Putative ATP-dependent RNA helicase TDRD12 (Tdrd12), Mus musculus

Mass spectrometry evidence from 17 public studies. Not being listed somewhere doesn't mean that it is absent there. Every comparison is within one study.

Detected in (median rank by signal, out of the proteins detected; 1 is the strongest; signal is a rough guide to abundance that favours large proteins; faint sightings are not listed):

- round spermatids	#1600 of 7000 (1 study)
- embryonic stem cells	#2600 of 5000 (6 studies, 1500 to 3500)
- spermatogonia	#3200 of 7300 (1 study)
- spermatocytes	#3700 of 7000 (1 study)
- testis	#4700 of 7800 (4 studies, 2600 to 5600)

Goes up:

- 24 h of epiblast-like cell induction vs untreated, in mouse embryonic stem cells (E14TG2a) differentiated towards epiblast-like cells: 3.3-fold (n=4)
- 48 h of epiblast-like cell induction vs untreated, in mouse embryonic stem cells (E14TG2a) differentiated towards epiblast-like cells: 6.2-fold (n=4)
- early pachytene vs zygotene spermatocytes, in sorted male germ cells from mouse testis: 3-fold (n=3)

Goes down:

- NOD vs B6 strain background, in mouse embryonic stem cell lines cultured in 2i medium without feeders: 1.5-fold (n=9)
- 96 h vs 0 h, in mouse embryonic stem cell-derived gastruloids: quantified only in 0 h (n=3)
- 120 h vs 0 h, in mouse embryonic stem cell-derived gastruloids: quantified only in 0 h (n=3)
- late 1-cell embryo vs MII oocyte, in mouse oocytes and preimplantation embryos: 2.3-fold (n=3)
- 4F mini-oocytes (day 21) vs in vivo fully grown oocytes, in oocyte-like cells (mini-oocytes) induced in culture from mouse embryonic stem cells vs fully grown oocytes collected from ovaries of mice: 2.6-fold (n=3)
- 8F mini-oocytes (day 21) vs in vivo fully grown oocytes, in oocyte-like cells (mini-oocytes) induced in culture from mouse embryonic stem cells vs fully grown oocytes collected from ovaries of mice: 2.7-fold (n=3)
- round spermatids vs late diplotene spermatocytes, in sorted male germ cells from mouse testis: 1.5-fold (n=3)
- NHWD870 (4 mg/kg, 3 weeks) vs untreated, in testis of six-week-old male C57 mice: 1.5-fold (n=3)